**NELFCD, Negative elongation factor D in Sus scrofa**

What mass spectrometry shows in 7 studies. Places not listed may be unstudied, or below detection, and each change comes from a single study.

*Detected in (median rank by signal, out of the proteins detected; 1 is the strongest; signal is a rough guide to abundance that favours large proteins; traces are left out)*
• granulosa cells; no. 930 of 3700 (2 studies, 780 to 1100)
• pancreatic ductal organoids; no. 3100 of 8300 (1 study)
• longissimus dorsi muscle; no. 2900 of 5100 (1 study)
• pancreas; no. 3900 of 6500 (2 studies, 3000 to 4700)
• lung; no. 4100 of 6100 (1 study)